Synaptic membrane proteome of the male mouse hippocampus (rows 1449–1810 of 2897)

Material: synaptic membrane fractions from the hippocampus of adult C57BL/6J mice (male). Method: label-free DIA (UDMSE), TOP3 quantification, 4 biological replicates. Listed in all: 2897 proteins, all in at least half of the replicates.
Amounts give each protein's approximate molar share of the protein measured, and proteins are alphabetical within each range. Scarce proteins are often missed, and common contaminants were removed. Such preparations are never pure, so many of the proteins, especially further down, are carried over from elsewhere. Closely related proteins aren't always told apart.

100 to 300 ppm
Abhd10 Palmitoyl-protein thioesterase ABHD10, mitochondrial
Acot2 Acyl-coenzyme A thioesterase 2, mitochondrial
Acsl4 Long-chain-fatty-acid--CoA ligase 4
Actr1b Beta-centractin
Adcy2 Adenylate cyclase type 2
Afg3l1 Mitochondrial inner membrane m-AAA protease component AFG3L1
Agfg2 Arf-GAP domain and FG repeat-containing protein 2
Agpat1 1-acyl-sn-glycerol-3-phosphate acyltransferase alpha
Agpat3 1-acyl-sn-glycerol-3-phosphate acyltransferase gamma
Ahcy Adenosylhomocysteinase
Ak3 GTP:AMP phosphotransferase AK3, mitochondrial
Aldob Fructose-bisphosphate aldolase B
Alyref THO complex subunit 4
Anxa7 Annexin A7
Apc2 Adenomatous polyposis coli protein 2
Apool MICOS complex subunit Mic27
Arf5 ADP-ribosylation factor 5
Arhgap1 Rho GTPase-activating protein 1
Arhgap33 Rho GTPase-activating protein 33
Arhgef33 Rho guanine nucleotide exchange factor 33
Astn2 Astrotactin-2
Atp12a Potassium-transporting ATPase alpha chain 2
Atp13a1 Endoplasmic reticulum transmembrane helix translocase
Atp5mf ATP synthase F(0) complex subunit f, mitochondrial
Atp5pf ATP synthase peripheral stalk subunit F6, mitochondrial
Atp6v1f V-type proton ATPase subunit F
Atp6v1g2 V-type proton ATPase subunit G 2
Bag6 Large proline-rich protein BAG6
Bcat1 Branched-chain-amino-acid aminotransferase, cytosolic
Bcr Breakpoint cluster region protein
Bnip3l BCL2/adenovirus E1B 19 kDa protein-interacting protein 3-like
Brsk2 Serine/threonine-protein kinase BRSK2
C5 Complement C5
Cacna2d2 Voltage-dependent calcium channel subunit alpha-2/delta-2
Capza1 F-actin-capping protein subunit alpha-1
Cat Catalase
Ccdc18 Coiled-coil domain-containing protein 18
Ccdc47 PAT complex subunit CCDC47
Ccsap Centriole, cilia and spindle-associated protein
Cd47 Leukocyte surface antigen CD47
Cd82 CD82 antigen
Cd9 CD9 antigen
Cdc42bpb Serine/threonine-protein kinase MRCK beta
Cdc42bpg Serine/threonine-protein kinase MRCK gamma
Cdc42ep4 Cdc42 effector protein 4
Cdh11 Cadherin-11
Cdh9 Cadherin-9
Celsr1 Cadherin EGF LAG seven-pass G-type receptor 1
Cenpv Centromere protein V
Chd2 Chromodomain-helicase-DNA-binding protein 2
Clasp1 CLIP-associating protein 1
Clip1 CAP-Gly domain-containing linker protein 1
Clpb Mitochondrial disaggregase
Clvs2 Clavesin-2
Cmas N-acylneuraminate cytidylyltransferase
Cmtr1 Cap-specific mRNA (nucleoside-2'-O-)-methyltransferase 1
Cmya5 Cardiomyopathy-associated protein 5
Cntn2 Contactin-2
Cpt1a Carnitine O-palmitoyltransferase 1, liver isoform
Crat Carnitine O-acetyltransferase
Cspg5 Chondroitin sulfate proteoglycan 5
Cyth3 Cytohesin-3
Daam1 Disheveled-associated activator of morphogenesis 1
Dcakd Dephospho-CoA kinase domain-containing protein
Dclk2 Serine/threonine-protein kinase DCLK2
Dgke Diacylglycerol kinase epsilon
Dhodh Dihydroorotate dehydrogenase (quinone), mitochondrial
Dhrs7b Dehydrogenase/reductase SDR family member 7B
Dhx9 ATP-dependent RNA helicase A
Diablo Diablo IAP-binding mitochondrial protein
Dip2b Disco-interacting protein 2 homolog B
Diras2 GTP-binding protein Di-Ras2
Dnajc5 DnaJ homolog subfamily C member 5
Dnm2 Dynamin-2
Dock11 Dedicator of cytokinesis protein 11
Dock2 Dedicator of cytokinesis protein 2
Dock4 Dedicator of cytokinesis protein 4
Dock5 Dedicator of cytokinesis protein 5
Dync1i2 Cytoplasmic dynein 1 intermediate chain 2
Efhd2 EF-hand domain-containing protein D2
Efr3a Protein EFR3 homolog A
Ehd1 EH domain-containing protein 1
Eif2s2 Eukaryotic translation initiation factor 2 subunit 2
Eif4a2 Eukaryotic initiation factor 4A-II
Emc3 ER membrane protein complex subunit 3
Emc8 ER membrane protein complex subunit 8
Ep400 E1A-binding protein p400
Epb41 Protein 4.1
Epha7 Ephrin type-A receptor 7
Ephb2 Ephrin type-B receptor 2
Ephx1 Epoxide hydrolase 1
Epn2 Epsin-2
Erp29 Endoplasmic reticulum resident protein 29
Exoc1 Exocyst complex component 1
Fahd2a Oxaloacetate tautomerase Fahd2a, mitochondrial
Fam131b Protein FAM131B
Fam162a Protein FAM162A
Fam171b Protein FAM171B
Fam98b Protein FAM98B
Fat4 Protocadherin Fat 4
Fhad1 Forkhead-associated domain-containing protein 1
Fhl2 Four and a half LIM domains protein 2
Fis1 Mitochondrial fission 1 protein
Flna Filamin-A
Fmnl2 Formin-like protein 2
Frrs1l DOMON domain-containing protein FRRS1L
Gad2 Glutamate decarboxylase 2
Glod4 Glyoxalase domain-containing protein 4
Gmfb Glia maturation factor beta
Gpx4 Phospholipid hydroperoxide glutathione peroxidase GPX4
Grik2 Glutamate receptor ionotropic, kainate 2
Grm8 Metabotropic glutamate receptor 8
Gstm1 Glutathione S-transferase Mu 1
Gstp1 Glutathione S-transferase P 1
Hbb-b1 Hemoglobin subunit beta-1
Helz2 3'-5' exoribonuclease HELZ2
Hibadh 3-hydroxyisobutyrate dehydrogenase, mitochondrial
Hibch 3-hydroxyisobutyryl-CoA hydrolase, mitochondrial
Hivep2 Transcription factor HIVEP2
Hkdc1 Hexokinase HKDC1
Hmcn1 Hemicentin-1
Hmgcl Hydroxymethylglutaryl-CoA lyase, mitochondrial
Hnrnpul2 Heterogeneous nuclear ribonucleoprotein U-like protein 2
Homer3 Homer protein homolog 3
Hp1bp3 Heterochromatin protein 1-binding protein 3
Hsd17b11 Estradiol 17-beta-dehydrogenase 11
Ide Insulin-degrading enzyme
Igsf9b Protein turtle homolog B
Ilf2 Interleukin enhancer-binding factor 2
Impact Protein IMPACT
Iqgap2 Ras GTPase-activating-like protein IQGAP2
Isca2 Iron-sulfur cluster assembly 2 homolog, mitochondrial
Kbtbd11 Kelch repeat and BTB domain-containing protein 11
Kcnq5 Potassium voltage-gated channel subfamily KQT member 5
Kif1a Kinesin-like protein KIF1A
Kif5b Kinesin-1 heavy chain
Kmt2a Histone-lysine N-methyltransferase 2A
Lama3 Laminin subunit alpha-3
Lars2 Probable leucine--tRNA ligase, mitochondrial
Lingo2 Leucine-rich repeat and immunoglobulin-like domain-containing nogo receptor-interacting protein 2
Llgl1 Lethal(2) giant larvae protein homolog 1
Lman2 Vesicular integral-membrane protein VIP36
Lmna Prelamin-A/C
Lpcat4 Lysophospholipid acyltransferase LPCAT4
Lrfn1 Leucine-rich repeat and fibronectin type III domain-containing protein 1
Lrrtm4 Leucine-rich repeat transmembrane neuronal protein 4
Lzts1 Leucine zipper putative tumor suppressor 1
Lzts3 Leucine zipper putative tumor suppressor 3
Macroh2a2 Core histone macro-H2A.2
Mapre3 Microtubule-associated protein RP/EB family member 3
Mblac2 Acyl-coenzyme A thioesterase MBLAC2
Mgll Monoglyceride lipase
Mlf2 Myeloid leukemia factor 2
Mlip Muscular LMNA-interacting protein
Mobp Myelin-associated oligodendrocyte basic protein
Mprip Myosin phosphatase Rho-interacting protein
Mrpl15 Large ribosomal subunit protein uL15m
Mrpl40 Large ribosomal subunit protein mL40
Mrps27 Small ribosomal subunit protein mS27
Mrtfb Myocardin-related transcription factor B
Msn Moesin
Mtmr1 Phosphatidylinositol-3-phosphate phosphatase MTMR1
Myh14 Myosin-14
Mylk Myosin light chain kinase, smooth muscle
Myo10 Unconventional myosin-X
Nadk2 NAD kinase 2, mitochondrial
Nav1 Neuron navigator 1
Nbea Neurobeachin
Nckap5l Nck-associated protein 5-like
Ncln BOS complex subunit NCLN
Ndel1 Nuclear distribution protein nudE-like 1
Ndufa3 NADH dehydrogenase [ubiquinone] 1 alpha subcomplex subunit 3
Ndufa6 NADH dehydrogenase [ubiquinone] 1 alpha subcomplex subunit 6
Ndufaf2 NADH dehydrogenase [ubiquinone] 1 alpha subcomplex assembly factor 2
Ndufaf3 NADH dehydrogenase [ubiquinone] 1 alpha subcomplex assembly factor 3
Ndufb9 NADH dehydrogenase [ubiquinone] 1 beta subcomplex subunit 9
Necap1 Adaptin ear-binding coat-associated protein 1
Neto1 Neuropilin and tolloid-like protein 1
Nfu1 NFU1 iron-sulfur cluster scaffold homolog, mitochondrial
Ngef Ephexin-1
Nhsl2 NHS-like protein 2
Npr1 Atrial natriuretic peptide receptor 1
Nras GTPase NRas
Nsfl1c NSFL1 cofactor p47
Nsmf NMDA receptor synaptonuclear signaling and neuronal migration factor
Nt5dc3 5'-nucleotidase domain-containing protein 3
Olfm2 Noelin-2
Pabpc1 Polyadenylate-binding protein 1
Pakap PALM2-AKAP2 fusion protein
Pck2 Phosphoenolpyruvate carboxykinase [GTP], mitochondrial
Pdcd6ip Programmed cell death 6-interacting protein
Pdk3 [Pyruvate dehydrogenase (acetyl-transferring)] kinase isozyme 3, mitochondrial
Pdpr Pyruvate dehydrogenase phosphatase regulatory subunit, mitochondrial
Pin1 Peptidyl-prolyl cis-trans isomerase NIMA-interacting 1
Pitpnm2 Membrane-associated phosphatidylinositol transfer protein 2
Pitrm1 Presequence protease, mitochondrial
Pld3 5'-3' exonuclease PLD3
Plekha6 Pleckstrin homology domain-containing family A member 6
Plxnb2 Plexin-B2
Plxnd1 Plexin-D1
Pmpca Mitochondrial-processing peptidase subunit alpha
Polq DNA polymerase theta
Ppm1h Protein phosphatase 1H
Ppp2cb Serine/threonine-protein phosphatase 2A catalytic subunit beta isoform
Ppp2r5b Serine/threonine-protein phosphatase 2A 56 kDa regulatory subunit beta isoform
Ppp5c Serine/threonine-protein phosphatase 5
Preb Guanine nucleotide-exchange factor SEC12
Prkaca cAMP-dependent protein kinase catalytic subunit alpha
Prkar1b cAMP-dependent protein kinase type I-beta regulatory subunit
Prph Peripherin
Prpsap2 Phosphoribosyl pyrophosphate synthase-associated protein 2
Psip1 PC4 and SFRS1-interacting protein
Psma3 Proteasome subunit alpha type-3
Psmb6 Proteasome subunit beta type-6
Psmc2 26S proteasome regulatory subunit 7
Psmc5 26S proteasome regulatory subunit 8
Psmd11 26S proteasome non-ATPase regulatory subunit 11
Psmd3 26S proteasome non-ATPase regulatory subunit 3
Psmd4 26S proteasome non-ATPase regulatory subunit 4
Ptges2 Prostaglandin E synthase 2
Ptma Prothymosin alpha
Ptpmt1 Phosphatidylglycerophosphatase and protein-tyrosine phosphatase 1
Ptprn2 Receptor-type tyrosine-protein phosphatase N2
Q8C3W1 Uncharacterized protein C1orf198 homolog
Rab39b Ras-related protein Rab-39B
Rab3c Ras-related protein Rab-3C
Rab4b Ras-related protein Rab-4B
Rack1 Small ribosomal subunit protein RACK1
Ran GTP-binding nuclear protein Ran
Rasal1 RasGAP-activating-like protein 1
Rasgrf1 Ras-specific guanine nucleotide-releasing factor 1
Rbm25 RNA-binding protein 25
Reep2 Receptor expression-enhancing protein 2
Reep5 Receptor expression-enhancing protein 5
Rev3l DNA polymerase zeta catalytic subunit
Rgs14 Regulator of G-protein signaling 14
Rgs7bp Regulator of G-protein signaling 7-binding protein
Rpl27 Large ribosomal subunit protein eL27
Rpl29 Large ribosomal subunit protein eL29
Rps17 Small ribosomal subunit protein eS17
Rps6 Small ribosomal subunit protein eS6
Rras2 Ras-related protein R-Ras2
S100b Protein S100-B
Samd9l Sterile alpha motif domain-containing protein 9-like
Sars1 Serine--tRNA ligase, cytoplasmic
Scamp5 Secretory carrier-associated membrane protein 5
Scn8a Sodium channel protein type 8 subunit alpha
Scrib Protein scribble homolog
Sdcbp Syntenin-1
Sdhc Succinate dehydrogenase cytochrome b560 subunit, mitochondrial
Sec62 Translocation protein SEC62
Sh3kbp1 SH3 domain-containing kinase-binding protein 1
Shmt2 Serine hydroxymethyltransferase, mitochondrial
Sik3 Serine/threonine-protein kinase SIK3
Slc12a6 Solute carrier family 12 member 6
Slc12a9 Solute carrier family 12 member 9
Slc4a7 Sodium bicarbonate cotransporter 3
Smc1a Structural maintenance of chromosomes protein 1A
Smc3 Structural maintenance of chromosomes protein 3
Sncb Beta-synuclein
Sorcs3 VPS10 domain-containing receptor SorCS3
Specc1l Cytospin-A
Src Proto-oncogene tyrosine-protein kinase Src
Stk11 Serine/threonine-protein kinase STK11
Sugt1 Protein SGT1 homolog
Synm Synemin
Syt2 Synaptotagmin-2
Sytl2 Synaptotagmin-like protein 2
Tecpr1 Tectonin beta-propeller repeat-containing protein 1
Them6 Protein THEM6
Thnsl1 Threonine synthase-like 1
Timm17b Mitochondrial import inner membrane translocase subunit Tim17-B
Timm23 Mitochondrial import inner membrane translocase subunit Tim23
Tjp2 Tight junction protein 2
Tmed2 Transmembrane emp24 domain-containing protein 2
Tmem33 Transmembrane protein 33
Tnks1bp1 182 kDa tankyrase-1-binding protein
Tomm5 Mitochondrial import receptor subunit TOM5 homolog
Tpp2 Tripeptidyl-peptidase 2
Trap1 Heat shock protein 75 kDa, mitochondrial
Trappc9 Trafficking protein particle complex subunit 9
Trim3 Tripartite motif-containing protein 3
Trpm6 Transient receptor potential cation channel subfamily M member 6
Ttc3 E3 ubiquitin-protein ligase TTC3
Twf1 Twinfilin-1
Ubap2l Ubiquitin-associated protein 2-like
Uggt1 UDP-glucose:glycoprotein glucosyltransferase 1
Usp34 Ubiquitin carboxyl-terminal hydrolase 34
Usp9x Ubiquitin carboxyl-terminal hydrolase 9X
Vamp4 Vesicle-associated membrane protein 4
Vars1 Valine--tRNA ligase
Vat1 Synaptic vesicle membrane protein VAT-1 homolog
Vcam1 Vascular cell adhesion protein 1
Vcpip1 Deubiquitinating protein VCPIP1
Vps13a Intermembrane lipid transfer protein VPS13A
Vps13c Intermembrane lipid transfer protein VPS13C
Vps45 Vacuolar protein sorting-associated protein 45
Vps51 Vacuolar protein sorting-associated protein 51 homolog
Vps52 Vacuolar protein sorting-associated protein 52 homolog
Wars1 Tryptophan--tRNA ligase, cytoplasmic
Wasf3 Actin-binding protein WASF3
Xkr4 XK-related protein 4
Yme1l1 ATP-dependent zinc metalloprotease YME1L1
Zdhhc5 Palmitoyltransferase ZDHHC5
Znf318 Zinc finger protein 318
Znf365 Protein ZNF365

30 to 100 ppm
Aars1 Alanine--tRNA ligase, cytoplasmic
Acot11 Acyl-coenzyme A thioesterase 11
Aldh7a1 Alpha-aminoadipic semialdehyde dehydrogenase
Armc6 Armadillo repeat-containing protein 6
Asap1 Arf-GAP with SH3 domain, ANK repeat and PH domain-containing protein 1
Chmp6 Charged multivesicular body protein 6
Chp1 Calcineurin B homologous protein 1
Cmpk1 UMP-CMP kinase
Col11a2 Collagen alpha-2(XI) chain
Cyria CYFIP-related Rac1 interactor A
Dap3 Small ribosomal subunit protein mS29
Dctn4 Dynactin subunit 4
Dock8 Dedicator of cytokinesis protein 8
Eif5b Eukaryotic translation initiation factor 5B
Ephb3 Ephrin type-B receptor 3
Fibcd1 Fibrinogen C domain-containing protein 1
Gpsm1 G-protein-signaling modulator 1
Gria4 Glutamate receptor 4
Hgs Hepatocyte growth factor-regulated tyrosine kinase substrate
Hnrnpf Heterogeneous nuclear ribonucleoprotein F
Ist1 IST1 homolog
Itsn1 Intersectin-1
Lin7a Protein lin-7 homolog A
Lrp1b Low-density lipoprotein receptor-related protein 1B
Mapk3 Mitogen-activated protein kinase 3
Mapre1 Microtubule-associated protein RP/EB family member 1
Mast3 Microtubule-associated serine/threonine-protein kinase 3
Mpp1 55 kDa erythrocyte membrane protein
Mras Ras-related protein M-Ras
Mroh2b Maestro heat-like repeat-containing protein family member 2B
Mrps34 Small ribosomal subunit protein mS34
Nudt3 Diphosphoinositol polyphosphate phosphohydrolase 1
Pa2g4 Proliferation-associated protein 2G4
Pde4d 3',5'-cyclic-AMP phosphodiesterase 4D
Plpbp Pyridoxal phosphate homeostasis protein
Plppr3 Phospholipid phosphatase-related protein type 3
Plxna2 Plexin-A2
Ptcd3 Small ribosomal subunit protein mS39
Pygl Glycogen phosphorylase, liver form
Rab15 Ras-related protein Rab-15
Rab23 Ras-related protein Rab-23
Rap1a Ras-related protein Rap-1A
Rnf14 E3 ubiquitin-protein ligase RNF14
Robo2 Roundabout homolog 2
Rps15a Small ribosomal subunit protein uS8
Slc4a3 Anion exchange protein 3
Slirp SRA stem-loop-interacting RNA-binding protein, mitochondrial
Smarcc2 SWI/SNF complex subunit SMARCC2
Strip1 Striatin-interacting protein 1
Stub1 E3 ubiquitin-protein ligase CHIP
Surf1 Surfeit locus protein 1
Tln1 Talin-1
Tmem11 Transmembrane protein 11, mitochondrial
Tnc Tenascin
Trpv2 Transient receptor potential cation channel subfamily V member 2
Vwf von Willebrand factor